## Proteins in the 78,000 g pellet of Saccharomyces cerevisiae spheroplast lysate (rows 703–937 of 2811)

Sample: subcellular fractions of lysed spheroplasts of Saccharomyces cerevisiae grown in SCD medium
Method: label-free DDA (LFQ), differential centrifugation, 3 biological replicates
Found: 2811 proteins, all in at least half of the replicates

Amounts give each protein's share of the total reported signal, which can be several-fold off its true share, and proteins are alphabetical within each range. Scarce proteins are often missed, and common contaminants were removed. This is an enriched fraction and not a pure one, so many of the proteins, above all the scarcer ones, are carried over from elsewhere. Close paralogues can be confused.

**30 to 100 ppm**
Aspartate aminotransferase, cytoplasmic (AAT2)
ARS-binding factor 1 (ABF1)
Actin-binding protein (ABP1)
Adenylate kinase (ADK1)
Alanine aminotransferase, mitochondrial (ALT1)
Mannan polymerase II complex ANP1 subunit (ANP1)
Protein APA1 (APA1)
Aminopeptidase Y (APE3)
AP-1 complex subunit beta-1 (APL2)
AP-1 complex subunit gamma-1 (APL4)
Apurinic-apyrimidinic endonuclease 1 (APN1)
ADP-ribosylation factor 1 (ARF1)
Actin-related protein 7 (ARP7)
Actin-like protein ARP9 (ARP9)
Asparagine synthetase [glutamine-hydrolyzing] 1 (ASN1)
Autophagy-related protein 20 (ATG20)
Inositol phosphorylceramide synthase catalytic subunit AUR1 (AUR1)
Trafficking protein particle complex subunit BET3 (BET3)
Nuclear fusion protein BIK1 (BIK1)
BEM1-interacting protein 1 (BOI1)
Bud site selection protein 22 (BUD22)
Ubiquitin ligase-binding protein BUL1 (BUL1)
Pantothenate kinase CAB1 (CAB1)
Centromere-binding protein 1 (CBF1)
CCR4-Not complex 3'-5'-exoribonuclease subunit Ccr4 (CCR4)
Cell division control protein 1 (CDC1)
Cell division control protein 10 (CDC10)
Cell division control protein 11 (CDC11)
Cell division control protein 12 (CDC12)
Cell division control protein 24 (CDC24)
Cyclin-dependent kinase 1 (CDC28)
Cell division control protein 53 (CDC53)
Protein phosphatase PP2A regulatory subunit B (CDC55)
Cell division control protein 73 (CDC73)
Cleavage factor two protein 2 (CFT2)
Chromo domain-containing protein 1 (CHD1)
Citrate synthase, peroxisomal (CIT2)
Casein kinase II subunit alpha (CKA1)
Cofilin (COF1)
Protein CASP (COY1)
Carbamoyl phosphate synthase arginine-specific large chain (CPA2)
CTD kinase subunit alpha (CTK1)
CDC48-associated ubiquitin-like/zinc finger protein 1 (CUZ1)
Cystathionine gamma-lyase (CYS3)
Cystathionine beta-synthase (CYS4)
Asparagine--tRNA ligase, cytoplasmic (DED81)
Broad-range acid phosphatase DET1 (DET1)
Vacuolar protein-sorting-associated protein 46 (DID2)
Peroxiredoxin DOT5 (DOT5)
Aspartate--tRNA ligase, cytoplasmic (DPS1)
Fe-S cluster assembly protein DRE2 (DRE2)
Ubiquitin domain-containing protein DSK2 (DSK2)
D-aminoacyl-tRNA deacylase (DTD1)
Inactive metallocarboxypeptidase ECM14 (ECM14)
Protein ECM25 (ECM25)
Cell wall protein ECM33 (ECM33)
N-acetyltransferase ECO1 (ECO1)
Medium-chain fatty acid ethyl ester synthase/esterase 2 (EHT1)
Eisosome protein 1 (EIS1)
Elongator complex protein 2 (ELP2)
Elongator complex protein 6 (ELP6)
Actin cytoskeleton-regulatory complex protein END3 (END3)
Enolase 1 (ENO1)
ER-retained PMA1-suppressing protein 1 (EPS1)
Hydroxymethylglutaryl-CoA synthase (ERG13)
Farnesyl pyrophosphate synthase (ERG20)
Sterol 24-C-methyltransferase ERG6 (ERG6)
Protein FAF1 (FAF1)
GTP cyclohydrolase 1 (FOL2)
Phenylalanine--tRNA ligase alpha subunit (FRS2)
ATP-dependent helicase FUN30 (FUN30)
rRNA-processing protein FYV7 (FYV7)
tRNA (adenine(58)-N(1))-methyltransferase non-catalytic subunit TRM6 (GCD10)
Translation initiation factor eIF2B subunit beta (GCD7)
Rab GDP-dissociation inhibitor (GDI1)
GLC7-interacting protein 3 (GIP3)
Zinc finger protein GIS2 (GIS2)
Glutamine synthetase (GLN1)
High-affinity glutamine permease (GNP1)
Golgi SNAP receptor complex member 1 (GOS1)
Glycine--tRNA ligase 1, mitochondrial (GRS1)
Monothiol glutaredoxin-7 (GRX7)
D-amino-acid N-acetyltransferase HPA3 (HPA3)
THO complex subunit HPR1 (HPR1)
Serine/arginine (SR)-type shuttling mRNA binding protein HRB1 (HRB1)
Casein kinase I homolog HRR25 (HRR25)
E3 ubiquitin-protein ligase HUL5 (HUL5)
Elongator complex protein 5 (IKI1)
Isoleucine--tRNA ligase, cytoplasmic (ILS1)
Golgin IMH1 (IMH1)
ISWI chromatin-remodeling complex ATPase ISW1 (ISW1)
WD repeat-containing protein JIP5 (JIP5)
Importin subunit beta-4 (KAP123)
Kexin (KEX2)
Probable serine/threonine-protein kinase KKQ8 (KKQ8)
Beta-glucan synthesis-associated protein KRE6 (KRE6)
RNA polymerase-associated protein LEO1 (LEO1)
3-isopropylmalate dehydratase (LEU1)
LSM complex subunit LSM2 (LSM2)
LSM complex subunit LSM4 (LSM4)
LSM complex subunit LSM5 (LSM5)
LSM complex subunit LSM6 (LSM6)
Signal transduction protein MDG1 (MDG1)
Malate dehydrogenase, peroxisomal (MDH3)
E3 ubiquitin-protein ligase linker protein MMS1 (MMS1)
tRNA dimethylallyltransferase (MOD5)
TATA-binding protein-associated factor MOT1 (MOT1)
Large ribosomal subunit protein mL38 (MRPL35)
Maintenance of telomere capping protein 1 (MTC1)
Exosome complex component MTR3 (MTR3)
Myosin-2 (MYO2)
Nuclear polyadenylated RNA-binding protein 3 (NAB3)
ATP-dependent helicase NAM7 (NAM7)
Nucleosome assembly protein (NAP1)
Nicotinamide/nicotinic acid mononucleotide adenylyltransferase 1 (NMA1)
60S ribosome subunit biogenesis protein NOP8 (NOP8)
General negative regulator of transcription subunit 3 (NOT3)
General negative regulator of transcription subunit 5 (NOT5)
Nitrogen permease reactivator protein (NPR1)
Protein NRD1 (NRD1)
Putative RNA-binding protein involved in heterochromatin assembly (NRP1)
Nuclear transport factor 2 (NTF2)
Cytosolic neutral trehalase (NTH1)
Nucleoporin NUP188 (NUP188)
Origin recognition complex subunit 4 (ORC4)
NADPH dehydrogenase 2 (OYE2)
RNA polymerase II-associated protein 1 (PAF1)
Actin cytoskeleton-regulatory complex protein PAN1 (PAN1)
Poly(A) polymerase (PAP1)
Protein PBP4 (PBP4)
Choline-phosphate cytidylyltransferase (PCT1)
NuA3 HAT complex component PDP3 (PDP3)
Vacuolar protein sorting/targeting protein VPS10 (PEP1)
SRP-independent targeting protein 3 (PHO88)
Sphingolipid long chain base-responsive protein PIL1 (PIL1)
Protein kinase C-like 1 (PKC1)
DNA polymerase epsilon catalytic subunit A (POL2)
DNA polymerase delta catalytic subunit (POL3)
Polyphosphatase (PPX1)
Probable proteasome subunit alpha type-7 (PRE10)
Proteasome subunit alpha type-6 (PRE5)
Proteasome subunit alpha type-4 (PRE6)
Pre-mRNA-processing factor 19 (PRP19)
Ribose-phosphate pyrophosphokinase 5 (PRS5)
PMA1 stabilization in the Golgi protein 1 (PSG1)
Protein PSP2 (PSP2)
Pre-tRNA-processing protein PTA1 (PTA1)
Pyruvate carboxylase 2 (PYC2)
UDP-N-acetylglucosamine pyrophosphorylase (QRI1)
DNA repair and recombination protein RDH54 (RDH54)
Partitioning protein REP1 (REP1)
Partitioning protein REP2 (REP2)
Coatomer subunit delta (RET2)
Coatomer subunit zeta (RET3)
Rho-GTPase-activating protein RGD2 (RGD2)
DNA-directed RNA polymerase II subunit RPB2 (RPB2)
DNA-directed RNA polymerase III subunit RPC6 (RPC34)
DNA-directed RNA polymerase III subunit RPC5 (RPC37)
Histone deacetylase RPD3 (RPD3)
rRNA biogenesis protein RRP36 (RRP36)
Exosome complex component RRP43 (RRP43)
Exosome complex component RRP45 (RRP45)
Exosome complex component RRP46 (RRP46)
Regulator of rDNA transcription protein 14 (RRT14)
Chromatin structure-remodeling complex protein RSC6 (RSC6)
Chromatin structure-remodeling complex protein RSC8 (RSC8)
Chromatin structure-remodeling complex subunit RSC9 (RSC9)
Serine/threonine-protein phosphatase 2A 56 kDa regulatory subunit delta isoform (RTS1)
Transcriptional regulatory protein RXT2 (RXT2)
Protein SCD6 (SCD6)
SEC14 cytosolic factor (SEC14)
Vesicular-fusion protein SEC18 (SEC18)
Coatomer subunit epsilon (SEC28)
Phosphomannomutase (SEC53)
Exocyst complex component SEC8 (SEC8)
Serine--tRNA ligase, cytoplasmic (SES1)
Histone-lysine N-methyltransferase, H3 lysine-36 specific (SET2)
Protein transport protein SFT2 (SFT2)
Transcriptional regulatory protein SIN3 (SIN3)
Protein SLA2 (SLA2)
N-acetyltransferase SLI1 (SLI1)
Protein SMY2 (SMY2)
ATP-dependent rRNA helicase SPB4 (SPB4)
Transcription factor SPN1 (SPN1)
TATA-box-binding protein (SPT15)
Mediator of RNA polymerase II transcription subunit 17 (SRB4)
Signal recognition particle subunit SRP54 (SRP54)
Signal recognition particle subunit SRP72 (SRP72)
ATPase-stabilizing factor 15 kDa protein (STF2)
Protein STU2 (STU2)
V-type proton ATPase subunit a, Golgi isoform (STV1)
Threonylcarbamoyl-AMP synthase (SUA5)
Transcription initiation factor IIB (SUA7)
RNA polymerase II transcriptional coactivator SUB1 (SUB1)
Auxilin-like clathrin uncoating factor SWA2 (SWA2)
COMPASS component SWD2 (SWD2)
SAGA complex/transcription factor TFIID complex subunit TAF5 (TAF5)
SAGA complex/transcription factor TFIID complex subunit TAF6 (TAF6)
Transcription initiation factor IIE subunit alpha (TFA1)
Transcription initiation factor IIE subunit beta (TFA2)
tRNA(His) guanylyltransferase (THG1)
Threonine--tRNA ligase, cytoplasmic (THS1)
Translation machinery-associated protein 10 (TMA10)
Translation machinery-associated protein 64 (TMA64)
Alpha,alpha-trehalose-phosphate synthase [UDP-forming] 56 kDa subunit (TPS1)
Trehalose synthase complex regulatory subunit TPS3 (TPS3)
Multifunctional methyltransferase subunit TRM112 (TRM112)
Thioredoxin reductase 1 (TRR1)
Transposon Ty1-PR1 Gag polyprotein (TY1A-PR1/TY1A-A/TY1A-DR4/…)
Ubiquitin-activating enzyme E1 1 (UBA1)
Ubiquitin carboxyl-terminal hydrolase 10 (UBP10)
Transcriptional regulatory protein UME1 (UME1)
rRNA-processing protein UTP23 (UTP23)
Ribosome biogenesis protein UTP30 (UTP30)
Mannan polymerase I complex VAN1 subunit (VAN1)
Valine--tRNA ligase, mitochondrial (VAS1)
V-type proton ATPase subunit G (VMA10)
V-type proton ATPase subunit c (VMA3)
V-type proton ATPase subunit E (VMA4)
V-type proton ATPase subunit F (VMA7)
Vacuolar protein sorting-associated protein 29 (VPS29)
Vacuolar protein sorting-associated protein 35 (VPS35)
Ankyrin repeat-containing protein YAR1 (YAR1)
UPF0587 protein YCR090C (YCR090C)
Putative methyltransferase YGR283C (YGR283C)
Putative proline--tRNA ligase YHR020W (YHR020W)
Uncharacterized protein YHR127W (YHR127W)
Protein YIP4 (YIP4)
Putative methyltransferase YMR310C (YMR310C)
Uncharacterized protein YMR315W (YMR315W)
Uncharacterized protein YNL050C (YNL050C)
Uncharacterized protein YPL245W (YPL245W)
GTP-binding protein YPT32/YPT11 (YPT32)
Ypt/Rab-type GTPase YPT7 (YPT7)
RNA annealing protein YRA2 (YRA2)